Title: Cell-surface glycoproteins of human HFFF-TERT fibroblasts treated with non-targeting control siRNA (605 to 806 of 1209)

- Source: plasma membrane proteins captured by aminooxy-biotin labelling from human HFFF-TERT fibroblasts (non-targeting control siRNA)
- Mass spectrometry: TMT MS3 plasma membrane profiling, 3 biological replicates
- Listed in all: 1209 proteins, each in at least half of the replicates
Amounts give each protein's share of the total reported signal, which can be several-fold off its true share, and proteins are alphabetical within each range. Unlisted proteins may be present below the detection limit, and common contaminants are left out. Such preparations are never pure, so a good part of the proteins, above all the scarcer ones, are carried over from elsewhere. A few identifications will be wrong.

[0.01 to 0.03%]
- ABCE1 ATP-binding cassette sub-family E member 1
- ABI3BP Target of Nesh-SH3
- ACAT1 Acetyl-CoA acetyltransferase, mitochondrial
- ACP3 Prostatic acid phosphatase
- ADH5 Alcohol dehydrogenase class-3
- ALDOA Fructose-bisphosphate aldolase A
- ANKRD13A Ankyrin repeat domain-containing protein 13A
- ANXA11 Annexin A11
- ANXA7 Annexin A7
- AP3B1 AP-3 complex subunit beta-1
- AP3D1 AP-3 complex subunit delta-1
- APCDD1 Protein APCDD1
- APLP2 Amyloid beta precursor like protein 2
- ARCN1 Coatomer subunit delta
- ARF3 ADP-ribosylation factor 3
- ASNS Asparagine synthetase [glutamine-hydrolyzing]
- ATAD3A ATPase family AAA domain-containing protein 3A
- ATG9A Autophagy-related protein 9A
- ATL3 Atlastin-3
- ATP11C Phospholipid-transporting ATPase IG
- ATP5F1A ATP synthase F(1) complex subunit alpha, mitochondrial
- ATXN10 Ataxin-10
- BMP1 Bone morphogenetic protein 1
- BRD4 Bromodomain-containing protein 4
- CANX Calnexin
- CAPN1 Calpain-1 catalytic subunit
- CAPN2 Calpain-2 catalytic subunit
- CAV1 Caveolin-1
- CCDC47 PAT complex subunit CCDC47
- CCT4 T-complex protein 1 subunit delta
- CCT5 T-complex protein 1 subunit epsilon
- CD274 Programmed cell death 1 ligand 1
- CD40 Tumor necrosis factor receptor superfamily member 5
- CD58 Lymphocyte function-associated antigen 3
- CD81 CD81 antigen
- CDC42BPA Serine/threonine-protein kinase MRCK alpha
- CDCP1 CUB domain-containing protein 1
- CLDND1 Claudin domain-containing protein 1
- CLEC11A C-type lectin domain family 11 member A
- CLSTN1 Calsyntenin-1
- CNTNAP1 Contactin-associated protein 1
- COL5A2 Collagen alpha-2(V) chain
- COL5A3 Collagen alpha-3(V) chain
- CXCL12 Stromal cell-derived factor 1
- DHCR24 Delta(24)-sterol reductase
- DIP2B Disco-interacting protein 2 homolog B
- DOCK11 Dedicator of cytokinesis protein 11
- DYNC1LI1 Cytoplasmic dynein 1 light intermediate chain 1
- ECPAS Proteasome adapter and scaffold protein ECM29
- EEF1B2 Elongation factor 1-beta
- EEF1D Elongation factor 1-delta
- EFEMP2 EGF-containing fibulin-like extracellular matrix protein 2
- EFR3A Protein EFR3 homolog A
- EIF4A1 Eukaryotic initiation factor 4A-I
- EIF4G2 Eukaryotic translation initiation factor 4 gamma 2
- EPS15 Epidermal growth factor receptor substrate 15
- ERAP1 Endoplasmic reticulum aminopeptidase 1
- ERP44 Endoplasmic reticulum resident protein 44
- EXOC5 Exocyst complex component 5
- FAM171A1 Protein FAM171A1
- FBLN5 Fibulin-5
- GALNT2 Polypeptide N-acetylgalactosaminyltransferase 2
- GANAB Neutral alpha-glucosidase AB
- GARS1 Glycine--tRNA ligase
- GAS6 Growth arrest-specific protein 6
- GSN Gelsolin
- HADHB Trifunctional enzyme subunit beta, mitochondrial
- HK1 Hexokinase-1
- HM13 Signal peptide peptidase
- HNRNPK Heterogeneous nuclear ribonucleoprotein K
- HNRNPU Heterogeneous nuclear ribonucleoprotein U
- ICOSLG ICOS ligand
- IGFBP7 Insulin-like growth factor-binding protein 7
- IKBIP Inhibitor of nuclear factor kappa-B kinase-interacting protein
- IL1R1 Interleukin-1 receptor type 1
- ILK Scaffold protein ILK
- INF2 Inverted formin-2
- IPO7 Importin-7
- ISG15 Ubiquitin-like protein ISG15
- KCT2 Keratinocyte-associated transmembrane protein 2
- KIAA0319L Dyslexia-associated protein KIAA0319-like protein
- KPNA2 Importin subunit alpha-1
- LIMA1 LIM domain and actin-binding protein 1
- LLGL1 Lethal(2) giant larvae protein homolog 1
- LMBRD2 G-protein coupled receptor-associated protein LMBRD2
- LOX Protein-lysine 6-oxidase
- LOXL2 Lysyl oxidase homolog 2
- LPP Lipoma-preferred partner
- LRP5 Low-density lipoprotein receptor-related protein 5
- LRPAP1 Alpha-2-macroglobulin receptor-associated protein
- LTBP2 Latent-transforming growth factor beta-binding protein 2
- LUC7L3 Luc7-like protein 3
- LUM Lumican
- LYN Tyrosine-protein kinase Lyn
- LYPD3 Ly6/PLAUR domain-containing protein 3
- LYZ Lysozyme C
- MCCC2 Methylcrotonoyl-CoA carboxylase beta chain, mitochondrial
- MCM3 DNA replication licensing factor MCM3
- MCM6 DNA replication licensing factor MCM6
- MEAK7 MTOR-associated protein MEAK7
- MFGE8 Lactadherin
- MICA MHC class I polypeptide-related sequence A
- MMP2 72 kDa type IV collagenase
- MRGPRF Mas-related G-protein coupled receptor member F
- NAALADL2 Inactive N-acetylated-alpha-linked acidic dipeptidase-like protein 2
- NEK9 Serine/threonine-protein kinase Nek9
- NOMO2 BOS complex subunit NOMO2
- NOTCH1 Neurogenic locus notch homolog protein 1
- ORAI1 Calcium release-activated calcium channel protein 1
- PARK7 Parkinson disease protein 7
- PCBP1 Poly(rC)-binding protein 1
- PCDHB11 Protocadherin beta-11
- PCDHB8 Protocadherin beta-8
- PCDHGA4 Protocadherin gamma-A4
- PCDHGA6 Protocadherin gamma-A6
- PCDHGB7 Protocadherin gamma-B7
- PCK2 Phosphoenolpyruvate carboxykinase [GTP], mitochondrial
- PLIN3 Perilipin-3
- PLOD3 Multifunctional procollagen lysine hydroxylase and glycosyltransferase LH3
- PLS3 Plastin-3
- PRDX4 Peroxiredoxin-4
- PRKCD Protein kinase C delta type
- PRPF40A Pre-mRNA-processing factor 40 homolog A
- PTPRD Receptor-type tyrosine-protein phosphatase delta
- PTPRU Receptor-type tyrosine-protein phosphatase U
- QSOX1 Sulfhydryl oxidase 1
- RAB14 Ras-related protein Rab-14
- RAB27B Ras-related protein Rab-27B
- RAB7A Ras-related protein Rab-7a
- RAN GTP-binding nuclear protein Ran
- RER1 Protein RER1
- RPL11 Large ribosomal subunit protein uL5
- RPL19 Large ribosomal subunit protein eL19
- RPN2 Dolichyl-diphosphooligosaccharide--protein glycosyltransferase subunit 2
- RPS2 Small ribosomal subunit protein uS5
- RPS6 Small ribosomal subunit protein eS6
- RPS8 Small ribosomal subunit protein eS8
- RPS9 Small ribosomal subunit protein uS4
- RRAS Ras-related protein R-Ras
- RYK Tyrosine-protein kinase RYK
- S100A10 Protein S100-A10
- S100A11 Protein S100-A11
- S100A6 Protein S100-A6
- SCARB1 Scavenger receptor class B member 1
- SCUBE3 Signal peptide, CUB and EGF-like domain-containing protein 3
- SDC4 Syndecan-4
- SDF4 45 kDa calcium-binding protein
- SEC31A Protein transport protein Sec31A
- SEC61A1 Protein transport protein Sec61 subunit alpha isoform 1
- SEMA4C Semaphorin-4C
- SFPQ Splicing factor, proline- and glutamine-rich
- SGCB Beta-sarcoglycan
- SGCD Delta-sarcoglycan
- SLC19A1 Reduced folate transporter
- SLC25A1 Tricarboxylate transport protein, mitochondrial
- SLC2A12 Solute carrier family 2, facilitated glucose transporter member 12
- SLC38A1 Sodium-coupled neutral amino acid symporter 1
- SLC43A1 Large neutral amino acids transporter small subunit 3
- SLC52A2 Solute carrier family 52, riboflavin transporter, member 2
- SLC7A6 Y+L amino acid transporter 2
- SLC9A7 Sodium/hydrogen exchanger 7
- SPPL2A Signal peptide peptidase-like 2A
- SPPL2B Signal peptide peptidase-like 2B
- SPTAN1 Spectrin alpha chain, non-erythrocytic 1
- SREK1 Splicing regulatory glutamine/lysine-rich protein 1
- SRGAP2 SLIT-ROBO Rho GTPase-activating protein 2
- SRRM1 Serine/arginine repetitive matrix protein 1
- STIP1 Stress-induced-phosphoprotein 1
- TACR1 Substance-P receptor
- TARS1 Threonine--tRNA ligase 1, cytoplasmic
- TBC1D10A TBC1 domain family member 10A
- TCP1 T-complex protein 1 subunit alpha
- THSD1 Thrombospondin type-1 domain-containing protein 1
- TIMP3 Metalloproteinase inhibitor 3
- TMEM184B Transmembrane protein 184B
- TMEM248 Transmembrane protein 248
- TMEM51 Transmembrane protein 51
- TMEM94 Transmembrane protein 94
- TMX3 Protein disulfide-isomerase TMX3
- TNFRSF21 Tumor necrosis factor receptor superfamily member 21
- TPM1 Tropomyosin alpha-1 chain
- TPM4 Tropomyosin alpha-4 chain
- TPT1 Translationally-controlled tumor protein
- TRIM28 Transcription intermediary factor 1-beta
- TRIM33 E3 ubiquitin-protein ligase TRIM33
- TRIO Triple functional domain protein
- TSPAN15 Tetraspanin-15
- TSPAN5 Tetraspanin-5
- TTYH3 Protein tweety homolog 3
- TXLNA Alpha-taxilin
- TXNIP Thioredoxin-interacting protein
- TYK2 Non-receptor tyrosine-protein kinase TYK2
- U2AF2 Splicing factor U2AF 65 kDa subunit
- UGDH UDP-glucose 6-dehydrogenase
- USP24 Ubiquitin carboxyl-terminal hydrolase 24
- VAMP5 Vesicle-associated membrane protein 5
- VDAC3 Non-selective voltage-gated ion channel VDAC3
- VKORC1 Vitamin K epoxide reductase complex subunit 1
- VPS35 Vacuolar protein sorting-associated protein 35
- WDR1 WD repeat-containing protein 1
- WNT5B Protein Wnt-5b
- XRCC5 X-ray repair cross-complementing protein 5